PA1520 – Probable transcriptional regulator, Pseudomonas aeruginosa

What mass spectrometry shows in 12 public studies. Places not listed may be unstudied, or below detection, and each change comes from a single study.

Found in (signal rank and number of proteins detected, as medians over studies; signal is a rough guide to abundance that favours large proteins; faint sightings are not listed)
• cultured cells (Pseudomonas aeruginosa with Pseudomonas phage WCHPA-P1) | rank 510 of 3400 (1 study)
• cultured cells (Pseudomonas aeruginosa with Pseudomonas phage phiKZ) | rank 880 of 3000 (2 studies, 560 to 1200)
• cultured cells | rank 880 of 2800 (9 studies, middle half 820 to 1000)
• intracellular in epithelial cells (Pseudomonas aeruginosa with Homo sapiens) | rank 1600 of 4200 (1 study)

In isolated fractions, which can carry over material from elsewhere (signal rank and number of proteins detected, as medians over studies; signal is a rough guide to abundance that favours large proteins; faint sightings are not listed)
• cultured cells, extracellular vesicles | rank 240 of 1800 (1 study)